# Plasmodium falciparum PF3D7_0827300 – Uncharacterized protein

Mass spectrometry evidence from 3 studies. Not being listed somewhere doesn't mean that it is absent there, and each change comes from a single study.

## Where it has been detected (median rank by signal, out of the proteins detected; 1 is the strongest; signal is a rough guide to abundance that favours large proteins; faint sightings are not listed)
• cultured cells	#1700 of 3800 (2 studies, 1400 to 2000)
• asexual blood stage (Plasmodium falciparum with Homo sapiens)	#2100 of 5900 (1 study)
• gametocytes	#2200 of 4300 (1 study)